== Pseudomonas aeruginosa Cell division protein FtsL (ftsL) ==

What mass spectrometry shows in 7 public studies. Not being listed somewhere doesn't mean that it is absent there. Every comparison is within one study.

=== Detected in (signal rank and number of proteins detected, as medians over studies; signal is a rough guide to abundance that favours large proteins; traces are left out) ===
- cultured cells (Pseudomonas aeruginosa with Pseudomonas phage WCHPA-P1) | #1500 of 3400 (1 study)
- cultured cells | #2400 of 3800 (4 studies, 1300 to 2700)

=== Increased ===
- Pseudomonas aeruginosa clinical isolate LESB58 grown in cation-adjusted Mueller-Hinton broth; carbenicillin (4 h) vs untreated 4 h control: 3.6× (n=4)
- Pseudomonas aeruginosa UCBPP-PA14 cells in MOPS minimal medium; nutrient-replete growth vs 48 h nitrogen starvation: quantified only in Nutrient replete (n=4)

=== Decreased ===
- Pseudomonas aeruginosa clinical isolate LESB58 grown in cation-adjusted Mueller-Hinton broth; hydrogen peroxide (2 h) vs untreated 2 h control: 3.6× (n=4)